**GSTZ1 (Maleylacetoacetate isomerase) in Homo sapiens (entries 1 to 296 of 593)**

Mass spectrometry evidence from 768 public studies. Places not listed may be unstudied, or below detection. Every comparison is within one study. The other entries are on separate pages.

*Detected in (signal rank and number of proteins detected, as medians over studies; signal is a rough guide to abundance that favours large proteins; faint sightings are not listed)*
- hepatocytes [rank 460 of 3500 (7 studies, 270 to 780)]
- prostate cancer organoids [rank 660 of 7100 (1 study)]
- NCI-H660 cells [rank 780 of 9500 (1 study)]
- primary hepatocytes [rank 570 of 4900 (3 studies, 180 to 630)]
- hepatic progenitor cells [rank 600 of 3400 (1 study)]
- hepatocyte-like cells [rank 630 of 3300 (1 study)]
- liver [rank 780 of 4700 (20 studies, middle half 560 to 990)]
- hepatocyte spheroids [rank 660 of 3200 (3 studies, 540 to 1600)]
- nasal epithelium ALI culture (Homo sapiens with Severe acute respiratory syndrome coronavirus 2) [rank 840 of 4300 (1 study)]
- nasal epithelium ALI culture [rank 860 of 4300 (1 study)]
- tear fluid [rank 740 of 3000 (5 studies, 570 to 960)]
- articular chondrocytes [rank 1200 of 7200 (1 study)]
- bile [rank 640 of 2000 (2 studies, 420 to 850)]
- KM12C cells [rank 1200 of 6800 (1 study)]
- 2-cell embryo [rank 1100 of 6100 (1 study)]
- germinal vesicle oocytes [rank 1100 of 6000 (1 study)]
- thyroid [rank 690 of 2200 (1 study)]
- Merkel cell carcinoma xenograft tumor (Homo sapiens with Mus musculus) [rank 1500 of 11000 (1 study)]
- jejunal enterocytes [rank 1200 of 6200 (1 study)]
- LGG275 astrocytoma cells [rank 1100 of 5300 (1 study)]
- anterior lens capsule [rank 1100 of 5500 (1 study)]
- jejunal enteroids [rank 1200 of 6700 (1 study)]
- skeletal muscle [rank 810 of 2700 (11 studies, middle half 590 to 1200)]
- HepaRG cells [rank 730 of 2200 (2 studies, 700 to 770)]
- occipital artery [rank 1000 of 4200 (1 study)]
- sperm [rank 1100 of 4500 (6 studies, 450 to 2000)]
- BT-474 cells [rank 1200 of 5800 (4 studies, 320 to 2600)]
- KM12SM cells [rank 1300 of 6700 (1 study)]
- iPSC-derived dopaminergic neurons [rank 1600 of 8800 (1 study)]
- organotypic epidermis [rank 1400 of 6700 (1 study)]
- soleus muscle [rank 1200 of 4700 (2 studies, 920 to 1500)]
- HEK293T cells (Homo sapiens with Severe acute respiratory syndrome coronavirus 2) [rank 1300 of 5200 (1 study)]
- LNCaP cells [rank 1500 of 6100 (6 studies, 890 to 2000)]
- MCF7 and T47D cells [rank 1600 of 7400 (1 study)]
- T47D cells [rank 1200 of 4300 (8 studies, middle half 1000 to 2000)]
- skin organoid epidermis [rank 1600 of 7100 (1 study)]
- myocardium [rank 1500 of 6000 (1 study)]
- lens [rank 620 of 980 (1 study)]
- jejunal mucosa [rank 1600 of 6400 (1 study)]
- skin [rank 1400 of 4500 (4 studies, 1000 to 1700)]
- craniopharyngioma [rank 1500 of 5300 (1 study)]
- OV81.2 cells [rank 1800 of 7200 (1 study)]
- head and neck squamous cell carcinoma tumor [rank 2000 of 9200 (1 study)]
- red blood cells [rank 650 of 930 (1 study)]
- visceral adipose tissue [rank 840 of 1600 (1 study)]
- mammary xenograft tumor (Homo sapiens with Mus musculus) [rank 1900 of 8100 (1 study)]
- triple-negative breast cancer cells [rank 1000 of 2300 (1 study)]
- LNCaP AI cells [rank 1800 of 6700 (1 study)]
- blastocyst [rank 1700 of 5800 (1 study)]
- liver metastasis [rank 1900 of 7000 (1 study)]
- pancreatic neuroendocrine neoplasm [rank 1900 of 7000 (1 study)]
- right ventricle myocardium [rank 1200 of 2600 (1 study)]
- MCF-7 cells [rank 1500 of 4600 (29 studies, middle half 880 to 2100)]
- diffuse intrinsic pontine glioma cells [rank 1300 of 3300 (1 study)]
- testis [rank 1700 of 5700 (1 study)]
- liver spheroids [rank 1400 of 3700 (2 studies, 550 to 2200)]
- VCaP cells [rank 1800 of 6300 (2 studies, 1300 to 2400)]
- mobilized peripheral blood CD34+ cells [rank 2100 of 8300 (1 study)]
- kidney cortex [rank 1800 of 6200 (1 study)]
- NCI-H2030 cells [rank 1800 of 5600 (2 studies, 1700 to 1800)]
- prefrontal cortex [rank 1700 of 5100 (2 studies, 1000 to 2300)]
- LM2 cells [rank 2000 of 7400 (1 study)]
- left ventricle [rank 1700 of 5000 (5 studies, 1400 to 3200)]
- WaGa cells (Homo sapiens with Merkel cell polyomavirus) [rank 1500 of 4200 (1 study)]
- interventricular septum [rank 1800 of 5400 (1 study)]
- OVCAR-3 cells [rank 2200 of 8700 (2 studies, 2000 to 2400)]
- iPSC-derived cardiomyocytes [rank 1900 of 6100 (6 studies, 890 to 3700)]
- bone marrow plasma cells [rank 1700 of 4900 (2 studies, 1100 to 2300)]
- left ventricle myocardium [rank 1300 of 2700 (2 studies)]
- frontal cortex [rank 1600 of 4100 (3 studies, 1000 to 1900)]
- low-grade serous ovarian cancer cells [rank 1400 of 3400 (1 study)]
- A431 cells [rank 2200 of 7900 (3 studies, 960 to 2400)]
- transplanted colon organoids [rank 1700 of 4700 (1 study)]
- A431/CCKBR cells [rank 1500 of 3500 (1 study)]
- SK-BR-3 cells [rank 1900 of 5600 (3 studies, 1000 to 2800)]
- left atrium [rank 1800 of 5300 (1 study)]
- prostate [rank 1700 of 4700 (2 studies, 1200 to 2300)]
- iPSC-derived midbrain dopaminergic neurons [rank 2100 of 6800 (2 studies, 1300 to 2900)]
- skeletal muscle fibers [rank 1200 of 2300 (2 studies, 1100 to 1300)]
- GSC456 glioblastoma stem cells [rank 2100 of 7000 (1 study)]
- mature monocyte-derived dendritic cells [rank 1600 of 3800 (1 study)]
- colon goblet cells [rank 2100 of 6800 (1 study)]
- MFM223 and MDA-MB-231 cells [rank 2200 of 6900 (1 study)]
- paraganglioma [rank 1500 of 3500 (1 study)]
- type 2 skeletal muscle fibers [rank 1100 of 1900 (1 study)]
- heart left ventricle [rank 1900 of 5500 (3 studies, 1100 to 2800)]
- myotubes [rank 1800 of 4800 (1 study)]
- MDA-MB-231-LM2 cells [rank 2000 of 5600 (1 study)]
- enteroids [rank 2100 of 6300 (1 study)]
- HaCaT cells [rank 2400 of 8400 (3 studies, 1300 to 3800)]
- adrenal gland [rank 2100 of 6300 (3 studies, 1400 to 4600)]
- kidney [rank 1500 of 3200 (5 studies, 1100 to 1900)]
- kidney tubulointerstitium [rank 2200 of 6800 (1 study)]
- pancreas [rank 2100 of 6300 (2 studies, 1900 to 2300)]
- U2OS cells [rank 1900 of 5000 (19 studies, middle half 1300 to 2300)]
- microglia [rank 2300 of 7200 (1 study)]
- breast tumor [rank 1900 of 4600 (3 studies, 1500 to 2400)]
- macrophages [rank 1700 of 3900 (1 study)]
- A549 cells (Homo sapiens with Severe acute respiratory syndrome coronavirus 2) [rank 1900 of 4500 (3 studies, 1600 to 3200)]
- glioblastoma primary cells [rank 1600 of 3200 (1 study)]
- Ewing sarcoma cells [rank 2400 of 7300 (1 study)]
- monocyte-derived macrophages [rank 2100 of 5700 (7 studies, 1600 to 4100)]
- skin tumor [rank 2300 of 6500 (1 study)]
- iPSC-derived neurons [rank 2300 of 6900 (5 studies, 1600 to 3400)]
- Caco-2 cells [rank 1900 of 4500 (3 studies, 1700 to 2700)]
- differentiated neural progenitor cells [rank 2200 of 5900 (1 study)]
- Ramos cells [rank 2100 of 5500 (4 studies, 1300 to 3000)]
- QH cells [rank 1700 of 3500 (1 study)]
- LS1034 cells [rank 2500 of 7900 (1 study)]
- monocyte-derived mature dendritic cells (Homo sapiens with Human alphaherpesvirus 1) [rank 1800 of 3900 (1 study)]
- carotid artery [rank 1300 of 2200 (1 study)]
- intestinal epithelial cell monolayers [rank 2100 of 5500 (1 study)]
- olfactory bulb [rank 1500 of 2700 (1 study)]
- OV231 cells [rank 2400 of 7200 (1 study)]
- HPAF-II cells [rank 1300 of 1900 (1 study)]
- EA.hy926 cells [rank 2500 of 7900 (2 studies, 1300 to 3800)]
- choroid plexus organoids [rank 2300 of 6300 (1 study)]
- U-87 MG cells [rank 2500 of 7400 (3 studies, 1500 to 2600)]
- proximal tubular epithelial cells [rank 2300 of 6400 (1 study)]
- temporal artery [rank 1900 of 4200 (1 study)]
- SH-SY5Y cells [rank 2500 of 7500 (12 studies, middle half 2200 to 2900)]
- pancreatic ductal adenocarcinoma xenograft (Homo sapiens with Mus musculus) [rank 1500 of 2800 (1 study)]
- induced pluripotent stem cells [rank 2600 of 7800 (13 studies, middle half 2400 to 4000)]
- heart [rank 1900 of 4300 (2 studies, 1700 to 2100)]
- platelets [rank 1700 of 3500 (2 studies, 1200 to 2300)]
- CA1 region of hippocampus [rank 2100 of 5300 (1 study)]
- urothelial tumor cells [rank 1800 of 3700 (1 study)]
- mature monocyte-derived dendritic cells (Homo sapiens with human herpesvirus 1) [rank 1800 of 3800 (1 study)]
- mammary epithelial and breast cancer cell lines [rank 1900 of 4300 (1 study)]
- NB1 cells [rank 2700 of 8300 (2 studies, 2200 to 3200)]
- occipital cortex [rank 1800 of 3800 (1 study)]
- Flp-In 293 cells [rank 2600 of 7700 (1 study)]
- OE19 cells [rank 1700 of 3200 (1 study)]
- embryonic stem cells [rank 2700 of 8100 (4 studies, 2000 to 3800)]
- white matter [rank 1800 of 3600 (3 studies, 1600 to 3000)]
- PNT1A cells [rank 2200 of 5300 (1 study)]
- substantia nigra [rank 2200 of 5200 (1 study)]
- nasal mucosa [rank 1900 of 4000 (1 study)]
- entorhinal cortex [rank 2100 of 4800 (1 study)]
- leukemic stem/progenitor cells [rank 2700 of 7800 (1 study)]
- colorectal cancer organoids [rank 2400 of 6300 (2 studies)]
- cardiac organoids [rank 2200 of 5200 (2 studies, 2100 to 2300)]
- monocyte-derived mature dendritic cells [rank 1900 of 3900 (1 study)]
- iPSC-derived macrophages [rank 2200 of 5300 (3 studies, 2000 to 2400)]
- patient-derived tumoroids [rank 2500 of 6600 (1 study)]
- ABC-1 cells [rank 1800 of 3300 (1 study)]
- iPSC-derived astrocytes (Homo sapiens with JC polyomavirus) [rank 2700 of 7600 (1 study)]
- PeTa cells [rank 1900 of 3700 (1 study)]
- thyroid gland [rank 2000 of 4100 (2 studies, 1900 to 2000)]
- adipocytes [rank 1900 of 3700 (2 studies, 1200 to 2600)]
- SK-N-BE(2) cells [rank 2500 of 6600 (2 studies, 1900 to 3100)]
- H4 cells [rank 2200 of 5100 (1 study)]
- A549 cells (Homo sapiens with Influenza A virus) [rank 2600 of 7100 (4 studies, 2200 to 2900)]
- perirhinal cortex [rank 2200 of 4900 (1 study)]
- skeletal muscle myotubes [rank 1800 of 3400 (2 studies, 1500 to 2100)]
- SW480 cells [rank 2700 of 7400 (6 studies, 1000 to 3400)]
- DLD-1 cells [rank 2800 of 7800 (4 studies, 2400 to 4100)]
- internal thoracic artery endothelial cells [rank 1700 of 3000 (1 study)]
- blood platelets [rank 1900 of 3700 (2 studies, 1700 to 2200)]
- induced neurons [rank 2800 of 7600 (3 studies, 1400 to 4000)]
- MDA-MB-415 cells [rank 2000 of 4000 (1 study)]
- colon organoids [rank 2800 of 7500 (1 study)]
- ChiPS4 cells [rank 2000 of 3900 (1 study)]
- SW1463 cells [rank 3000 of 8600 (1 study)]
- high-grade glioma [rank 2200 of 4600 (1 study)]
- low-grade serous ovarian carcinoma cell lines [rank 2400 of 5500 (1 study)]
- A549 cells (Homo sapiens with Influenza B virus) [rank 2400 of 5300 (1 study)]
- HEK293T cells [rank 2600 of 6300 (25 studies, middle half 2000 to 3500)]
- esophagus [rank 2500 of 5900 (2 studies, 1800 to 3200)]
- SK-MEL-2 cells [rank 2600 of 6600 (1 study)]
- BE(2)-C cells [rank 2400 of 5400 (2 studies, 2100 to 2700)]
- MDA-MB-231 cells [rank 2300 of 4900 (25 studies, middle half 1800 to 2900)]
- giant cell tumor of bone cells [rank 2800 of 7000 (1 study)]
- muscle-tendon tissue [rank 1800 of 3000 (1 study)]
- ovarian tumor [rank 2800 of 7300 (3 studies, 2700 to 3300)]
- HCC1937 cells [rank 2100 of 4100 (1 study)]
- OCI-Ly1 cells [rank 2900 of 7900 (1 study)]
- HMC3 cells [rank 3000 of 8100 (2 studies, 1600 to 4300)]
- WM239A cells [rank 2800 of 7200 (1 study)]
- HEK293 Flp-In cells [rank 3000 of 8400 (1 study)]
- NCI-H1975 cells [rank 2500 of 5500 (2 studies, 1900 to 3000)]
- LS180 cells [rank 3500 of 11000 (1 study)]
- colorectal tumor [rank 3300 of 10000 (1 study)]
- tonsil [rank 2400 of 5000 (1 study)]
- neural stem cells [rank 3100 of 8400 (2 studies, 2200 to 4000)]
- neural progenitor cells [rank 2900 of 7500 (2 studies, 2500 to 3300)]
- epidermis of skin equivalent [rank 2000 of 3700 (1 study)]
- brainstem [rank 2100 of 4000 (1 study)]
- H441 cells [rank 2900 of 7600 (3 studies, 1300 to 3700)]
- pancreatic duct-like organoids [rank 2400 of 5200 (2 studies, 2100 to 2800)]
- 22Rv1 cells [rank 2500 of 5600 (6 studies, 1500 to 3300)]
- temporal lobe [rank 2100 of 3800 (1 study)]
- QBI-293 cells [rank 2900 of 7000 (1 study)]
- Jurkat cells [rank 2800 of 6700 (12 studies, middle half 2500 to 3700)]
- HepG2 cells [rank 3000 of 7700 (13 studies, middle half 2700 to 3300)]
- DAOY cells [rank 2700 of 5900 (2 studies, 2200 to 3100)]
- HT-1080 cells [rank 2500 of 5000 (3 studies, 1300 to 3400)]
- A549-hACE2 cells [rank 2800 of 6700 (1 study)]
- HFF-1 cells [rank 2800 of 6500 (2 studies, 2300 to 3300)]
- Hs 578T cells [rank 2600 of 5500 (1 study)]
- pancreatic islets [rank 2600 of 5800 (2 studies, 2400 to 2900)]
- iPSC-derived endothelial cells [rank 2800 of 6700 (1 study)]
- bone marrow mesenchymal stromal cells [rank 2700 of 5800 (1 study)]
- subcutaneous adipose tissue [rank 2200 of 3900 (3 studies, 910 to 2600)]
- AML cells [rank 2800 of 6300 (2 studies, 2700 to 2900)]
- A549-hACE2 cells (Homo sapiens with Severe acute respiratory syndrome coronavirus 2) [rank 2900 of 6700 (1 study)]
- PC-3 cells [rank 3000 of 7500 (5 studies, 2200 to 4300)]
- stem cell-derived cardiomyocyte aggregates [rank 2200 of 4000 (1 study)]
- EBC-1 cells [rank 2900 of 7100 (1 study)]
- limbal epithelial stem cells [rank 2200 of 4100 (1 study)]
- iPS cells [rank 2900 of 6700 (2 studies, 2300 to 3500)]
- KURAMOCHI cells [rank 2500 of 5100 (1 study)]
- epithelial cells [rank 1900 of 2900 (1 study)]
- CaOV3 cells [rank 2500 of 5000 (1 study)]
- bronchoalveolar lavage fluid [rank 2400 of 4600 (1 study)]
- blood [rank 2100 of 3400 (1 study)]
- medulla oblongata [rank 2000 of 2900 (1 study)]
- lung [rank 3100 of 7300 (4 studies, 2000 to 4300)]
- brain [rank 2600 of 5100 (3 studies, 860 to 2700)]
- H460 cells [rank 2900 of 6500 (1 study)]
- tumor [rank 2900 of 6200 (1 study)]
- coronary artery smooth muscle cells [rank 2300 of 4000 (1 study)]
- glioma stem cells [rank 3400 of 8500 (2 studies, 1900 to 4800)]
- monocyte-derived mature dendritic cells (Homo sapiens with Human alphaherpesvirus 2) [rank 2300 of 3900 (1 study)]
- stratum corneum [rank 2200 of 3500 (1 study)]
- BxPC-3 cells [rank 2100 of 3400 (2 studies)]
- pancreatic tumor [rank 3300 of 8200 (2 studies, 2800 to 3900)]
- lung tumor [rank 3000 of 6800 (2 studies, 2000 to 4100)]
- breast [rank 3000 of 6600 (2 studies, 2500 to 3500)]
- MKL-1 cells (Homo sapiens with Merkel cell polyomavirus) [rank 2300 of 3900 (1 study)]
- MV4-11 cells [rank 3100 of 7000 (4 studies, 2100 to 3600)]
- HK-2 cells (Homo sapiens with Severe acute respiratory syndrome coronavirus 2) [rank 2400 of 4300 (1 study)]
- iPSC-derived astrocytes [rank 3000 of 6800 (3 studies, 1600 to 3800)]
- iPSC-derived cardiomyocyte differentiation culture [rank 2400 of 4400 (1 study)]
- cerebral organoids [rank 3000 of 6500 (6 studies, 1600 to 5000)]
- peripheral blood leukemia cells [rank 2800 of 5600 (2 studies, 2700 to 2900)]
- SK-MEL-239 cells [rank 2600 of 4700 (1 study)]
- stem cell-derived cerebral organoids [rank 2800 of 5600 (1 study)]
- granulosa cells [rank 2600 of 4600 (3 studies, 1900 to 2800)]
- A549 cells [rank 3100 of 6700 (22 studies, middle half 2500 to 3700)]
- Huh7 xenograft tumor (Homo sapiens with Mus musculus) [rank 2500 of 4400 (1 study)]
- iPSC-derived cardiac cells [rank 3100 of 6800 (1 study)]
- right atrium [rank 2800 of 5200 (2 studies, 2500 to 3000)]
- exocrine pancreas [rank 2900 of 5800 (2 studies, 2400 to 3400)]
- urothelial cells [rank 3300 of 7500 (1 study)]
- iPSC-derived neuronal cells [rank 3300 of 7600 (1 study)]
- kidney organoids [rank 2500 of 4200 (1 study)]
- neutrophils [rank 2700 of 5000 (1 study)]
- urothelial cells (Homo sapiens with BK polyomavirus) [rank 3300 of 7500 (1 study)]
- peripheral blood AML blasts [rank 2800 of 5500 (1 study)]
- A2780 cells [rank 3300 of 7300 (3 studies, 3100 to 4100)]
- keratinocytes [rank 2700 of 4900 (1 study)]
- SCC-25 cells [rank 2200 of 3300 (1 study)]
- valve interstitial cells [rank 3400 of 7600 (1 study)]
- MDA-MB-468 cells [rank 3200 of 6700 (3 studies, 2200 to 4900)]
- urothelial tumoroids [rank 2400 of 3800 (1 study)]
- SW620 cells [rank 3200 of 6800 (3 studies, 1200 to 3400)]
- DU145 cells [rank 3100 of 6200 (2 studies, 2900 to 3200)]
- A549-ACE2 cells (Homo sapiens with Severe acute respiratory syndrome-related coronavirus) [rank 2900 of 5700 (1 study)]
- endothelial cells [rank 2600 of 4300 (1 study)]
- pancreatic cancer cells [rank 2800 of 5100 (2 studies, 1600 to 4000)]
- Panc 10.05 cells [rank 2900 of 5500 (1 study)]
- N/TERT-1 keratinocytes [rank 3200 of 6900 (1 study)]
- colon [rank 2700 of 4600 (4 studies, 2300 to 3000)]
- skin fibroblasts [rank 2800 of 5100 (2 studies, 2300 to 3300)]
- H1299 cells [rank 3400 of 7500 (2 studies, 2700 to 4200)]
- SW48 cells [rank 2300 of 3400 (1 study)]
- iPSC-derived midbrain progenitor cells [rank 3200 of 6700 (1 study)]
- KM12L4a cells [rank 3000 of 5600 (1 study)]
- cholangiocytes [rank 3400 of 7500 (1 study)]
- peripheral blood mononuclear cells [rank 3100 of 6100 (4 studies, 2000 to 3900)]
- PANC-1 cells [rank 3600 of 8200 (2 studies, 3500 to 3700)]
- placenta barrier model [rank 3400 of 7000 (1 study)]
- imBMEP-A cells [rank 2400 of 3500 (1 study)]
- parietal cortex [rank 2400 of 3700 (1 study)]
- HFFF-TERT fibroblasts [rank 3000 of 5700 (1 study)]
- lentoid bodies [rank 3800 of 8700 (1 study)]
- THP-1 cells [rank 3100 of 6000 (6 studies, 1900 to 4800)]
- pericytes [rank 3300 of 6500 (1 study)]
- TT cells [rank 3600 of 8100 (1 study)]
- coronary artery endothelial cells [rank 2500 of 3900 (2 studies, 2100 to 3000)]
- hippocampus [rank 2800 of 4800 (3 studies, 2300 to 3000)]
- neuroblastoma cells [rank 2500 of 3800 (1 study)]
- KGN cells [rank 2700 of 4600 (2 studies, 2700 to 2800)]
- AC16 cells [rank 3300 of 6500 (2 studies, 2900 to 3600)]
- glioblastoma cells [rank 3400 of 6800 (4 studies, 1700 to 4800)]
- prostate cancer cells [rank 3400 of 7100 (3 studies, 680 to 4900)]
- teratoma [rank 2400 of 3400 (1 study)]
- gingival fibroblasts (Homo sapiens with Human alphaherpesvirus 1) [rank 2900 of 5200 (1 study)]
- HUVEC [rank 3500 of 7500 (4 studies, 2100 to 4800)]
- A549-ACE2 cells (Homo sapiens with Severe acute respiratory syndrome coronavirus 2) [rank 3100 of 5700 (3 studies, 2600 to 3600)]
- HEK293 cells [rank 3500 of 7100 (24 studies, middle half 2800 to 4300)]
- iPSC-derived microglia [rank 3400 of 6700 (2 studies, 3000 to 3700)]
- BT-549 cells [rank 3200 of 5900 (2 studies, 1900 to 4500)]
- dermal microvascular endothelial cells [rank 3300 of 6500 (1 study)]
- Calu-3 cells (Homo sapiens with Severe acute respiratory syndrome coronavirus 2) [rank 3600 of 7400 (3 studies, 2700 to 5300)]